Protein content of leaves from young hydroponically grown rice plants [1-208 of 7521]

Leaves were harvested from two-week-old hydroponically grown rice plants (Oryza sativa). These plants served as the untreated starting point of a salt-stress time course. Whole leaves were ground and extracted in urea buffer, so the material contains soluble and membrane proteins from all leaf cell types.

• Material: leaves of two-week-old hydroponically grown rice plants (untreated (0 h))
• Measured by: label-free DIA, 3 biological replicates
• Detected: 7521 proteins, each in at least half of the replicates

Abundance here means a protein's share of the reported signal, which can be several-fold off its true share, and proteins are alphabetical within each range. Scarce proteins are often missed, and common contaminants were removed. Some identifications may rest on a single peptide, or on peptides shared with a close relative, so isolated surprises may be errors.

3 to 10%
gene_name	name
rbcL	Ribulose bisphosphate carboxylase large chain
RBCS1	Ribulose bisphosphate carboxylase small subunit, chloroplastic 2

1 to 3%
symbol	protein
atpA	ATP synthase subunit alpha, chloroplastic

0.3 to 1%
gene	protein
ACT2	Actin-2
ALDP	Fructose-bisphosphate aldolase, chloroplastic
atpB	ATP synthase subunit beta, chloroplastic
BAS1	2-Cys peroxiredoxin BAS1, chloroplastic
CAB2R	Chlorophyll a-b binding protein 2, chloroplastic
GAPC2	Glyceraldehyde-3-phosphate dehydrogenase 2, cytosolic
H2B.9	Histone H2B.9
NDKR	Nucleoside diphosphate kinase 1
Os01g0132000	Os01g0132000 protein
Os01g0501800	33kDa oxygen evolving protein of photosystem II
Os01g0791600	Ribulose bisphosphate carboxylase large chain
Os01g0866200	Histone H3.2
Os04g0457000	Chlorophyll a-b binding protein, chloroplastic
Os04g0459500	Glyceraldehyde-3-phosphate dehydrogenase
Os05g0247100	Chitinase
Os05g0496200	Phosphoglycerate kinase
Os06g0133800	transketolase
Os07g0544800	Oxygen-evolving enhancer protein 3, chloroplastic
Os08g0560900	Photosystem I reaction center subunit II, chloroplastic
Os09g0537700	Drought-induced S-like ribonuclease
Os11g0455500	Adenosylhomocysteinase
Os12g0559200	Lipoxygenase
Os12g0623900	5-methyltetrahydropteroyltriglutamate--homocysteine methyltransferase 1
OsJ_00202	Bowman Birk trypsin inhibitor
OsJ_24721	Chlorophyll a-b binding protein, chloroplastic
P0229B10.19-2	Os09g0538000 protein
PETE	Plastocyanin, chloroplastic
psaB	Photosystem I P700 chlorophyll a apoprotein A2
psaC	Photosystem I iron-sulfur center
psbC	Photosystem II CP43 reaction center protein
RCA	Ribulose bisphosphate carboxylase/oxygenase activase, chloroplastic
REFA1	Elongation factor 1-alpha

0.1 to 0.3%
gene	protein
A0A8J8Y3T2	Non-specific lipid-transfer protein
APX1	L-ascorbate peroxidase 1, cytosolic
B0FFP0	23 kDa subunit of oxygen evolving system of photosystem II
B1135C02.24-1	Peroxidase
B7SDF0	Glycin-rich RNA binding protein
BIP5	Heat shock 70 kDa protein BIP5
CAB1R	Chlorophyll a-b binding protein 1, chloroplastic
CATA	Catalase isozyme A
CATC	Catalase isozyme C
CLPC2	Chaperone protein ClpC2, chloroplastic
DHAR1	Probable glutathione S-transferase DHAR1, cytosolic
FBA3	Fructose-bisphosphate aldolase 3, cytoplasmic
FRK2	Fructokinase-2
GDCSH	Glycine cleavage system H protein, mitochondrial
GER5	Germin-like protein 8-14
GF14E	14-3-3-like protein GF14-E
GF14F	14-3-3-like protein GF14-F
GLN2	Glutamine synthetase, chloroplastic
GLO1	Glycolate oxidase 1
GLO5	Glycolate oxidase 5
GLU	Ferredoxin-dependent glutamate synthase, chloroplastic
GLYI-11	Lactoylglutathione lyase
GSTF2	Probable glutathione S-transferase GSTF2
HSP81-3	Heat shock protein 81-3
LOC_Os10g21280	Ribulose bisphosphate carboxylase large chain
LOC_Os11g13890	Chlorophyll a-b binding protein, chloroplastic
LTP	Non-specific lipid-transfer protein 1
OJ1014_E09.28	60S ribosomal protein L4/L1
OJ1126_D09.31-1	Elongation factor Tu
Os01g0123900	Os01g0123900 protein
Os01g0233000	Salt stress root protein RS1
Os01g0978100	Cysteine synthase
Os02g0121300	Peptidyl-prolyl cis-trans isomerase
Os02g0169300	Phosphoglycerate kinase
Os02g0625500	Adenosine kinase
Os02g0634500	ATP-dependent Clp protease proteolytic subunit
Os02g0698000	Phosphoribulokinase
Os02g0718900	ADP,ATP carrier protein, mitochondrial
Os02g0750100	ATP synthase delta chain, chloroplastic
Os02g0768600	inorganic diphosphatase
Os03g0129300	Glyceraldehyde-3-phosphate dehydrogenase
Os03g0151800	Os03g0151800 protein
Os03g0248600	phosphopyruvate hydratase
Os03g0251000	Os03g0251000 protein
Os03g0333400	Os03g0333400 protein
Os03g0411300	Expressed protein
Os03g0738400	Serine hydroxymethyltransferase
Os03g0773800	Malate dehydrogenase
Os04g0118400	OSJNBa0020P07.3 protein
Os04g0322100	OSJNBb0062H02.10 protein
Os04g0650000	Oryzain alpha chain
Os04g0659300	OSJNBa0011F23.18 protein
Os05g0103200	Peptidyl-prolyl cis-trans isomerase
Os05g0382600	Os05g0382600 protein
Os06g0114000	Chaperonin 60 beta
Os06g0538900	Os06g0538900 protein
Os06g0608700	Fructose-bisphosphate aldolase
Os06g0662000	V-type proton ATPase catalytic subunit A
Os07g0148900	Photosystem I reaction center subunit psaK, chloroplastic
Os07g0500300	Chitinase III-like protein
Os07g0562700	Chlorophyll a-b binding protein, chloroplastic
Os07g0614500	Elongation factor 1-delta 1
Os07g0664300	Os07g0664300 protein
Os08g0114300	L-gulonolactone oxidase
Os08g0191100	Putative aconitate hydratase, cytoplasmic
Os08g0435900	Chlorophyll a-b binding protein, chloroplastic
Os08g0502700	alanine--glyoxylate transaminase
Os09g0553200	UTP--glucose-1-phosphate uridylyltransferase
Os10g0478200	Malate dehydrogenase, cytoplasmic
Os10g0505700	Os10g0505700 protein
Os11g0644750	Dirigent protein
Os11g0703900	DnaK-type molecular chaperone hsp70-rice
Os12g0115300	Non-specific lipid-transfer protein
Os12g0189400	Os12g0189400 protein
Os12g0277500	Os12g0277500 protein
Os12g0569500	Os12g0569500 protein
Os12g0628600	Thaumatin-like protein
Os12g0630200	Os12g0630200 protein
OSJNBa0016C11.23	Ulp1 protease-like protein
OSJNBa0069E14.7	beta-glucosidase
OSJNBb0060J21.1	Os03g0794700 protein
OSJNBb0064P21.1	Histone H4
OsJ_02775	Carbonic anhydrase
OsJ_04857	Peroxidase
OsJ_11989	Antifungal zeamatin-like protein
OsJ_13451	Rubisco subunit binding-protein alpha subunit (60 kDa chaperonin alpha subunit)
OsJ_13468	Sedoheptulose-1,7-bisphosphatase, chloroplastic
OsJ_17207	Dihydrolipoyl dehydrogenase
OsJ_17967	Uncharacterized protein
OsJ_34598	Dirigent protein
OsJ_35701	Uncharacterized protein
OsJ_37031	Actin
P0006C01.45	Uncharacterized protein
P0026H03.3-1	Chlorophyll a-b binding protein, chloroplastic
P0519E07.5	Peroxidase
P0534H07.29-2	ribose-5-phosphate isomerase
P0569E11.2-1	Os09g0535000 protein
petA	Cytochrome f
pinA	Bowman-Birk type proteinase inhibitor A
psaA	Photosystem I P700 chlorophyll a apoprotein A1
PSAH	Photosystem I reaction center subunit VI, chloroplastic
psbA	Photosystem II protein D1
psbB	Photosystem II CP47 reaction center protein
psbF	Cytochrome b559 subunit beta
psbH	Photosystem II reaction center protein H
RACK1A	Small ribosomal subunit protein RACK1z
RAN2	GTP-binding nuclear protein Ran-2
RCABP89	Chlorophyll a-b binding protein, chloroplastic
RPL12-2	Large ribosomal subunit protein bL12c
RPS10-1/RPS10-2	Small ribosomal subunit protein eS10z
RPS19A	Small ribosomal subunit protein eS19
RPS27AB	Ubiquitin-ribosomal protein eS31y fusion protein
SAM2	S-adenosylmethionine synthase 2
SUS1	Sucrose synthase 1
TIP2-2	Probable aquaporin TIP2-2
TPI	Triosephosphate isomerase, cytosolic
TRXM	Thioredoxin M5, chloroplastic
TUBA	Tubulin alpha-2 chain
TUBB4	Tubulin beta-4 chain
VDAC2	Mitochondrial outer membrane protein porin 2

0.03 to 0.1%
gene	protein_name
60SP0	Large ribosomal subunit protein uL10
APX4	Probable L-ascorbate peroxidase 4, peroxisomal
B1370C05.18-1	Hydroxypyruvate reductase
COMT	Flavone 3'-O-methyltransferase 1
G6PGH1	6-phosphogluconate dehydrogenase, decarboxylating 1
GF14C	14-3-3-like protein GF14-C
LTP110-A	Non-specific lipid-transfer protein 3
OJ1596_C06.3	formate--tetrahydrofolate ligase
Os01g0127600	Os01g0127600 protein
Os01g0303000	Os01g0303000 protein
Os01g0573132	Os01g0573132 protein
Os01g0715400	Alpha-amylase
Os01g0926300	Os01g0926300 protein
Os02g0131300	ATP synthase
Os02g0146600	Eukaryotic initiation factor 4A-3
Os02g0478700	40S ribosomal protein S27
Os02g0794700	Leucine aminopeptidase 2, chloroplastic
Os03g0134900	glutathione transferase
Os03g0743400/Os03g0162200/Os10g0418000	Probable histone H2A variant 3
Os04g0443900	Os04g0443900 protein
Os04g0533300	OSJNBb0039L24.13 protein
Os04g0688100	Peroxidase
Os07g0212200	Os07g0212200 protein
Os08g0117300	Small ribosomal subunit protein uS15y
Os08g0440800	NADP-dependent glyceraldehyde-3-phosphate dehydrogenase
Os08g0496150	Os08g0496150 protein
Os09g0481200	Photosystem I reaction center subunit V, chloroplastic
Os10g0411700	Os10g0411700 protein
Os10g0411800	Os10g0411800 protein
Os10g0563700	Nucleoside diphosphate kinase
Os11g0455800	glycine hydroxymethyltransferase
Os11g0482000	Small ribosomal subunit protein uS7c
Os12g0555000	Os12g0555000 protein
Os12g0555500	Os12g0555500 protein
OSJNBa0010I09.4	Photosystem I reaction center subunit III
OSJNBb0033N16.5	phosphoglucomutase (alpha-D-glucose-1,6-bisphosphate-dependent)
OsJ_09326	Aconitate hydratase
OsJ_12564	Cysteine synthase
OsJ_24033	Photosystem I reaction center subunit IV
OsJ_25017	NAD-dependent epimerase/dehydratase domain-containing protein
P0453E05.118	Eukaryotic translation initiation factor 5A
P0481E08.35	Heat shock protein 90
P0580A11.134	F-ATPase gamma subunit
P0585H11.115	alanine transaminase
petC	Cytochrome b6-f complex iron-sulfur subunit, chloroplastic
PSBS1	Photosystem II 22 kDa protein 1, chloroplastic
PSBS2	Photosystem II 22 kDa protein 2, chloroplastic
Q0J9Z5	Aminomethyltransferase
RACK1B	Small ribosomal subunit protein RACK1y
RPL3	Large ribosomal subunit protein uL3
RPL5B	Large ribosomal subunit protein uL18y
SODCC1	Superoxide dismutase [Cu-Zn] 1
SUS2	Sucrose synthase 2

Rubisco subunits, chloroplast ATP synthase, oxygen-evolving complex proteins and photosystem components dominate, as expected for photosynthetic tissue. Defence-related proteins are also prominent, including Bowman-Birk protease inhibitors, a chitinase and a thaumatin-like protein.